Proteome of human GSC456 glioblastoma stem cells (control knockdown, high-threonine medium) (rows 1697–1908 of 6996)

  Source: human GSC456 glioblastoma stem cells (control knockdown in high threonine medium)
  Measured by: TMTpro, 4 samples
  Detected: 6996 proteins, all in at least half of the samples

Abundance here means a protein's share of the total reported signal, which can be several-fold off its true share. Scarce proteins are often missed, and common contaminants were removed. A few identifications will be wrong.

1697. TIMM8A, Mitochondrial import inner membrane translocase subunit Tim8 A [O60220] | 0.017%
1698. RABL6, Rab-like protein 6 [Q3YEC7] | 0.017%
1699. ERP44, Endoplasmic reticulum resident protein 44 [Q9BS26] | 0.017%
1700. VARS2, Valine--tRNA ligase, mitochondrial [A0A0G2JL52] | 0.017%
1701. VPS35L, VPS35 endosomal protein sorting factor-like [E7EWW0] | 0.017%
1702. DOCK6, Dedicator of cytokinesis protein 6 [Q96HP0] | 0.017%
1703. EWSR1, RNA-binding protein EWS [B0QYK0] | 0.017%
1704. SEC23B, Protein transport protein Sec23B [Q15437] | 0.017%
1705. CBL, E3 ubiquitin-protein ligase CBL [P22681] | 0.017%
1706. FAM98A, Protein FAM98A [Q8NCA5] | 0.017%
1707. XPNPEP3, Xaa-Pro aminopeptidase 3 [Q9NQH7] | 0.017%
1708. PPME1, Protein phosphatase methylesterase 1 [Q9Y570] | 0.017%
1709. GNS, N-acetylglucosamine-6-sulfatase [P15586] | 0.017%
1710. RAB11FIP1, Rab11 family-interacting protein 1 [Q6WKZ4] | 0.017%
1711. ILKAP, Integrin-linked kinase-associated serine/threonine phosphatase 2C [Q9H0C8] | 0.017%
1712. POLD1, DNA polymerase [M0R2B7] | 0.017%
1713. IKBIP, Inhibitor of nuclear factor kappa-B kinase-interacting protein [Q70UQ0] | 0.017%
1714. PPFIBP1, Liprin-beta-1 [Q86W92] | 0.017%
1715. MRPS26, Small ribosomal subunit protein mS26 [Q9BYN8] | 0.017%
1716. AIP, AH receptor-interacting protein [O00170] | 0.017%
1717. RHEB, GTP-binding protein Rheb [Q15382] | 0.017%
1718. BIRC6, Dual E2 ubiquitin-conjugating enzyme/E3 ubiquitin-protein ligase BIRC6 [Q9NR09] | 0.017%
1719. G3BP2, Ras GTPase-activating protein-binding protein 2 [Q9UN86] | 0.017%
1720. QRSL1, Glutamyl-tRNA(Gln) amidotransferase subunit A, mitochondrial [Q9H0R6] | 0.017%
1721. CSTF2, Cleavage stimulation factor subunit 2 [P33240] | 0.017%
1722. SRM, Spermidine synthase [P19623] | 0.017%
1723. PSMD14, 26S proteasome non-ATPase regulatory subunit 14 [O00487] | 0.017%
1724. CDK4, Cyclin-dependent kinase 4 [P11802] | 0.017%
1725. GNAS, Guanine nucleotide-binding protein G(s) subunit alpha isoforms XLas [Q5JWF2] | 0.017%
1726. SKIC2, Superkiller complex protein 2 [Q15477] | 0.017%
1727. ARGLU1, Arginine and glutamate-rich protein 1 [Q9NWB6] | 0.017%
1728. PGRMC2, Membrane-associated progesterone receptor component 2 [O15173] | 0.017%
1729. CASP3, Caspase-3 [P42574] | 0.017%
1730. VTA1, Chromosome 6 open reading frame 55, isoform CRA_b [A0A087WY55] | 0.017%
1731. PPP6R3, Serine/threonine-protein phosphatase 6 regulatory subunit 3 [H7BXH2] | 0.017%
1732. LSG1, Large subunit GTPase 1 homolog [Q9H089] | 0.017%
1733. HAT1, Histone acetyltransferase type B catalytic subunit [O14929] | 0.017%
1734. CHP1, Calcineurin B homologous protein 1 [Q99653] | 0.017%
1735. PDCD5, Programmed cell death protein 5 [O14737] | 0.017%
1736. PSMD9, 26S proteasome non-ATPase regulatory subunit 9 [O00233] | 0.017%
1737. MTR, Methionine synthase [Q99707] | 0.017%
1738. ARHGEF1, Rho guanine nucleotide exchange factor 1 [Q92888] | 0.017%
1739. THYN1, Thymocyte nuclear protein 1 [Q9P016] | 0.017%
1740. EXOC5, Exocyst complex component 5 [A0A0A0MSI8] | 0.017%
1741. BLMH, Bleomycin hydrolase [Q13867] | 0.017%
1742. TUBB, Tubulin beta chain [P07437] | 0.017%
1743. NFKB2, Nuclear factor NF-kappa-B p100 subunit [Q00653] | 0.017%
1744. MBNL1, Muscleblind-like protein 1 [A0A0A0MQX8] | 0.017%
1745. ZC3H4, Zinc finger CCCH domain-containing protein 4 [M0QY97] | 0.017%
1746. SETDB1, Histone-lysine N-methyltransferase SETDB1 [Q15047] | 0.017%
1747. BAG2, BAG family molecular chaperone regulator 2 [O95816] | 0.017%
1748. ERBIN, Erbin [Q96RT1] | 0.017%
1749. TRNT1, CCA tRNA nucleotidyltransferase 1, mitochondrial [Q96Q11] | 0.017%
1750. IKBKB, Inhibitor of nuclear factor kappa-B kinase subunit beta [O14920] | 0.017%
1751. NDUFA6, NADH dehydrogenase [ubiquinone] 1 alpha subcomplex subunit 6 [A0A2Y9D025] | 0.017%
1752. RAB2B, Ras-related protein Rab-2B [Q8WUD1] | 0.017%
1753. RAD21, Double-strand-break repair protein rad21 homolog [O60216] | 0.017%
1754. ADAM9, Disintegrin and metalloproteinase domain-containing protein 9 [Q13443] | 0.017%
1755. AIF1L, Allograft inflammatory factor 1-like [Q9BQI0] | 0.017%
1756. INTS1, Integrator complex subunit 1 [Q8N201] | 0.017%
1757. NT5DC3, 5'-nucleotidase domain-containing protein 3 [Q86UY8] | 0.017%
1758. AKAP17A, A-kinase anchor protein 17A [Q02040] | 0.017%
1759. TSG101, Tumor susceptibility gene 101 protein [F5H442] | 0.017%
1760. WDR70, WD repeat-containing protein 70 [Q9NW82] | 0.017%
1761. PPP2R5E, Serine/threonine-protein phosphatase 2A 56 kDa regulatory subunit epsilon isoform [Q16537] | 0.017%
1762. HSPA13, Heat shock 70 kDa protein 13 [P48723] | 0.017%
1763. NDUFAB1, Acyl carrier protein, mitochondrial [O14561] | 0.017%
1764. STX7, Syntaxin-7 [O15400] | 0.017%
1765. NFKB1, Nuclear factor NF-kappa-B p105 subunit [P19838] | 0.017%
1766. PPIE, Peptidyl-prolyl cis-trans isomerase E [Q9UNP9] | 0.017%
1767. PDE12, 2',5'-phosphodiesterase 12 [Q6L8Q7] | 0.017%
1768. ZMYND8, MYND-type zinc finger-containing chromatin reader ZMYND8 [Q9ULU4] | 0.017%
1769. SNRPB2, U2 small nuclear ribonucleoprotein B'' [P08579] | 0.017%
1770. U2AF1, Splicing factor U2AF 35 kDa subunit [Q01081] | 0.017%
1771. POGLUT2, Protein O-glucosyltransferase 2 [Q6UW63] | 0.017%
1772. ALDH3A2, Aldehyde dehydrogenase family 3 member A2 [P51648] | 0.017%
1773. UBE2I, SUMO-conjugating enzyme UBC9 [P63279] | 0.017%
1774. EXOC3, Exocyst complex component 3 [O60645] | 0.017%
1775. CHCHD6, MICOS complex subunit [J3QTA6] | 0.017%
1776. RAB13, Ras-related protein Rab-13 [P51153] | 0.016%
1777. NUP58, Nucleoporin p58/p45 [Q9BVL2] | 0.016%
1778. FNDC3A, Fibronectin type-III domain-containing protein 3A [Q9Y2H6] | 0.016%
1779. NT5C3A, 5'-nucleotidase [X6RM59] | 0.016%
1780. GET4, Golgi to ER traffic protein 4 homolog [Q7L5D6] | 0.016%
1781. RIOK2, Serine/threonine-protein kinase RIO2 [Q9BVS4] | 0.016%
1782. ZRANB2, Zinc finger Ran-binding domain-containing protein 2 [O95218] | 0.016%
1783. CPT1A, Carnitine O-palmitoyltransferase 1, liver isoform [P50416] | 0.016%
1784. RPAP3, RNA polymerase II-associated protein 3 [Q9H6T3] | 0.016%
1785. GLUL, Glutamine synthetase [A0A2R8YDT1] | 0.016%
1786. VPS50, Syndetin [Q96JG6] | 0.016%
1787. MRPL37, Large ribosomal subunit protein mL37 [Q9BZE1] | 0.016%
1788. CDC27, Cell division cycle 27, isoform CRA_c [G5EA36] | 0.016%
1789. DHRS4, Dehydrogenase/reductase SDR family member 4 [Q9BTZ2] | 0.016%
1790. TRIR, Telomerase RNA component interacting RNase [Q9BQ61] | 0.016%
1791. CAMSAP2, Calmodulin-regulated spectrin-associated protein 2 [Q08AD1] | 0.016%
1792. PTMA, Prothymosin alpha [H7C2N1] | 0.016%
1793. PBXIP1, Pre-B-cell leukemia transcription factor-interacting protein 1 [Q96AQ6] | 0.016%
1794. GOLGA5, Golgin subfamily A member 5 [Q8TBA6] | 0.016%
1795. MTTP, Microsomal triglyceride transfer protein large subunit [P55157] | 0.016%
1796. NANS, N-acetylneuraminate-9-phosphate synthase [Q9NR45] | 0.016%
1797. MTCH2, Mitochondrial carrier homolog 2 [Q9Y6C9] | 0.016%
1798. CPSF7, Cleavage and polyadenylation specificity factor subunit 7 [Q8N684] | 0.016%
1799. PRKAA1, 5'-AMP-activated protein kinase catalytic subunit alpha-1 [Q13131] | 0.016%
1800. SACM1L, Phosphatidylinositol-3-phosphatase SAC1 [Q9NTJ5] | 0.016%
1801. VPS53, Vacuolar protein sorting-associated protein 53 homolog [Q5VIR6] | 0.016%
1802. HMBS, Porphobilinogen deaminase [P08397] | 0.016%
1803. MESD, LRP chaperone MESD [Q14696] | 0.016%
1804. EDC3, Enhancer of mRNA-decapping protein 3 [Q96F86] | 0.016%
1805. TPM1, Tropomyosin 1 (Alpha), isoform CRA_f [Q6ZN40] | 0.016%
1806. EIF2B4, Translation initiation factor eIF2B subunit delta [Q9UI10] | 0.016%
1807. RPL10, Large ribosomal subunit protein uL16 [P27635] | 0.016%
1808. CAB39, Calcium-binding protein 39 [Q9Y376] | 0.016%
1809. POP1, Ribonucleases P/MRP protein subunit POP1 [Q99575] | 0.016%
1810. SEC61A1, cDNA FLJ59739, highly similar to Protein transport protein Sec61 subunit alpha isoform 1 [B4DR61] | 0.016%
1811. VPS26A, Vacuolar protein sorting-associated protein 26A [O75436] | 0.016%
1812. CHMP1B, Charged multivesicular body protein 1b [Q7LBR1] | 0.016%
1813. DNAJC17, DnaJ homolog subfamily C member 17 [Q9NVM6] | 0.016%
1814. GALK2, N-acetylgalactosamine kinase [Q01415] | 0.016%
1815. RAB18, Ras-related protein Rab-18 [Q9NP72] | 0.016%
1816. ATL3, Atlastin-3 [Q6DD88] | 0.016%
1817. NAA50, N-alpha-acetyltransferase 50 [E7EQ69] | 0.016%
1818. NMD3, 60S ribosomal export protein NMD3 [Q96D46] | 0.016%
1819. NUP85, Nuclear pore complex protein Nup85 [Q9BW27] | 0.016%
1820. HACD3, Very-long-chain (3R)-3-hydroxyacyl-CoA dehydratase 3 [Q9P035] | 0.016%
1821. L2HGDH, L-2-hydroxyglutarate dehydrogenase, mitochondrial [Q9H9P8] | 0.016%
1822. RPL35, Large ribosomal subunit protein uL29 [P42766] | 0.016%
1823. COL23A1, Collagen alpha-1(XXIII) chain [Q86Y22] | 0.016%
1824. DPY19L1, Probable C-mannosyltransferase DPY19L1 [A0A1B0GW05] | 0.016%
1825. TRRAP, Transformation/transcription domain-associated protein [F2Z2U4] | 0.016%
1826. DHRS7, Dehydrogenase/reductase SDR family member 7 [Q9Y394] | 0.016%
1827. PPIH, Peptidyl-prolyl cis-trans isomerase [C9JQD4] | 0.016%
1828. KIF5C, Kinesin heavy chain isoform 5C [O60282] | 0.016%
1829. CORO2B, Coronin-2B [Q9UQ03] | 0.016%
1830. KPNA4, Importin subunit alpha-3 [O00629] | 0.016%
1831. DPYSL5, Dihydropyrimidinase-related protein 5 [Q9BPU6] | 0.016%
1832. NAGK, N-acetyl-D-glucosamine kinase [Q9UJ70] | 0.016%
1833. OSBPL9, Oxysterol-binding protein-related protein 9 [Q96SU4] | 0.016%
1834. GBE1, 1,4-alpha-glucan-branching enzyme [Q04446] | 0.016%
1835. TRMT1, tRNA (guanine(26)-N(2))-dimethyltransferase [Q9NXH9] | 0.016%
1836. HPF1, Histone PARylation factor 1 [Q9NWY4] | 0.016%
1837. CNOT3, CCR4-NOT transcription complex subunit 3 [O75175] | 0.016%
1838. GPX1, Glutathione peroxidase [A0A087WUQ6] | 0.016%
1839. CLTB, Clathrin light chain B [P09497] | 0.016%
1840. NCK1, SH2/SH3 adapter protein NCK1 [P16333] | 0.016%
1841. ARHGEF10, Rho guanine nucleotide exchange factor 10 [O15013] | 0.016%
1842. TBC1D4, TBC1 domain family member 4 [O60343] | 0.016%
1843. CDC123, Translation initiation factor eIF2 assembly protein [O75794] | 0.016%
1844. BCL2L13, Bcl-2-like protein 13 [Q9BXK5] | 0.016%
1845. CPSF3, Cleavage and polyadenylation specificity factor subunit 3 [Q9UKF6] | 0.016%
1846. EXTL3, Exostosin-like 3 [O43909] | 0.016%
1847. ARID1A, AT-rich interactive domain-containing protein 1A [O14497] | 0.016%
1848. PPIL4, Peptidyl-prolyl cis-trans isomerase-like 4 [Q8WUA2] | 0.016%
1849. ARPC4, Actin-related protein 2/3 complex subunit 4 [P59998] | 0.016%
1850. ARHGAP17, Rho GTPase-activating protein 17 [Q68EM7] | 0.016%
1851. ADD3, Gamma-adducin [Q9UEY8] | 0.016%
1852. APP, Amyloid-beta precursor protein [P05067] | 0.016%
1853. PRKAG1, 5'-AMP-activated protein kinase subunit gamma-1 [P54619] | 0.016%
1854. PSAP, Prosaposin [C9JIZ6] | 0.016%
1855. DHX38, Pre-mRNA-splicing factor ATP-dependent RNA helicase PRP16 [Q92620] | 0.016%
1856. SNRPA1, U2 small nuclear ribonucleoprotein A' [P09661] | 0.016%
1857. RRM2B, Ribonucleoside-diphosphate reductase subunit M2 B [Q7LG56] | 0.016%
1858. RBM17, Splicing factor 45 [Q96I25] | 0.016%
1859. PAN2, PAN2-PAN3 deadenylation complex catalytic subunit PAN2 [Q504Q3] | 0.016%
1860. ZC3H7B, Zinc finger CCCH domain-containing protein 7B [Q9UGR2] | 0.016%
1861. ARMC6, Armadillo repeat-containing protein 6 [Q6NXE6] | 0.016%
1862. MRPL14, Large ribosomal subunit protein uL14m [Q6P1L8] | 0.016%
1863. DLG1, Disks large homolog 1 [Q12959] | 0.016%
1864. GCLC, Glutamate--cysteine ligase catalytic subunit [A0A2R8YEL6] | 0.016%
1865. DUT, Deoxyuridine 5'-triphosphate nucleotidohydrolase, mitochondrial [P33316] | 0.016%
1866. TIMM50, Mitochondrial import inner membrane translocase subunit TIM50 [Q3ZCQ8] | 0.016%
1867. TSC22D4, TSC22 domain family protein 4 [Q9Y3Q8] | 0.016%
1868. EIF3F, Eukaryotic translation initiation factor 3 subunit F [O00303] | 0.016%
1869. TMED2, Transmembrane emp24 domain-containing protein 2 [Q15363] | 0.016%
1870. P4HA2, Prolyl 4-hydroxylase subunit alpha-2 [O15460] | 0.016%
1871. NELFE, Negative elongation factor E [P18615] | 0.016%
1872. YKT6, Synaptobrevin homolog YKT6 [O15498] | 0.016%
1873. EPN2, Epsin-2 [E9PBC1] | 0.016%
1874. PIR, Pirin [O00625] | 0.016%
1875. BACC1, BPTF-associated chromatin complex component 1 [Q8IXM2] | 0.016%
1876. CYC1, Cytochrome c1, heme protein, mitochondrial [P08574] | 0.016%
1877. FYCO1, FYVE and coiled-coil domain-containing protein 1 [Q9BQS8] | 0.016%
1878. VDAC3, Non-selective voltage-gated ion channel VDAC3 [Q9Y277] | 0.016%
1879. CIRBP, Cold inducible RNA binding protein, isoform CRA_c [D6W5Y5] | 0.016%
1880. PDLIM1, PDZ and LIM domain protein 1 [O00151] | 0.016%
1881. NSRP1, Coiled-coil domain containing 55, isoform CRA_a [A0A024QZ33] | 0.016%
1882. OCIAD2, OCIA domain-containing protein 2 [Q56VL3] | 0.015%
1883. TIPRL, TIP41-like protein [O75663] | 0.015%
1884. UFD1, Ubiquitin recognition factor in ER-associated degradation protein 1 [Q92890] | 0.015%
1885. SNAP29, Synaptosomal-associated protein 29 [O95721] | 0.015%
1886. THOC1, THO complex subunit 1 [Q96FV9] | 0.015%
1887. NTPCR, Cancer-related nucleoside-triphosphatase [Q9BSD7] | 0.015%
1888. SAFB2, Scaffold attachment factor B2 [Q14151] | 0.015%
1889. ANKMY2, Ankyrin repeat and MYND domain-containing protein 2 [Q8IV38] | 0.015%
1890. PFDN5, Prefoldin subunit 5 [Q99471] | 0.015%
1891. SURF6, Surfeit locus protein 6 [O75683] | 0.015%
1892. GRB2, Growth factor receptor-bound protein 2 [P62993] | 0.015%
1893. HYPK, Huntingtin-interacting protein K [Q9NX55] | 0.015%
1894. ALDH5A1, Succinate-semialdehyde dehydrogenase, mitochondrial [P51649] | 0.015%
1895. LAMP2, Lysosome-associated membrane glycoprotein 2 [P13473] | 0.015%
1896. LAS1L, Ribosomal biogenesis protein LAS1L [Q9Y4W2] | 0.015%
1897. MRPL9, Large ribosomal subunit protein bL9m [Q9BYD2] | 0.015%
1898. SNX9, Sorting nexin-9 [Q9Y5X1] | 0.015%
1899. CNOT10, CCR4-NOT transcription complex subunit 10 [Q9H9A5] | 0.015%
1900. STOML2, Stomatin-like protein 2, mitochondrial [Q9UJZ1] | 0.015%
1901. COMT, Catechol O-methyltransferase [P21964] | 0.015%
1902. HP1BP3, Heterochromatin protein 1-binding protein 3 [Q5SSJ5] | 0.015%
1903. GSDME, Gasdermin-E [O60443] | 0.015%
1904. UBA3, NEDD8-activating enzyme E1 catalytic subunit [Q8TBC4] | 0.015%
1905. MACROH2A1, Core histone macro-H2A.1 [O75367] | 0.015%
1906. MMUT, Methylmalonyl-CoA mutase, mitochondrial [P22033] | 0.015%
1907. MED12, Mediator of RNA polymerase II transcription subunit 12 [Q93074] | 0.015%
1908. EIF2B3, Translation initiation factor eIF2B subunit gamma [Q9NR50] | 0.015%